cni-1 Protein cornichon homolog 1 in Caenorhabditis elegans

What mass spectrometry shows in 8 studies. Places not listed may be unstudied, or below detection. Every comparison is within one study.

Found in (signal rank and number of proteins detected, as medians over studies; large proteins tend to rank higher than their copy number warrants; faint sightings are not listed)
• L4 larva [#2200 of 6000 (1 study)]
• whole body [#2400 of 5200 (6 studies, 1700 to 3300)]
• whole animal [#3100 of 5500 (2 studies, 2700 to 3600)]

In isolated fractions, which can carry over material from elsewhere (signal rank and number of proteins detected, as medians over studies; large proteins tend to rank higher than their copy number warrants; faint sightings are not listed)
• L4 larva, mitochondria [#1200 of 5900 (1 study)]

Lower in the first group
• whole adult C. elegans worms; day 5 vs day 1 of adulthood, wild type: 5.6× (n=4)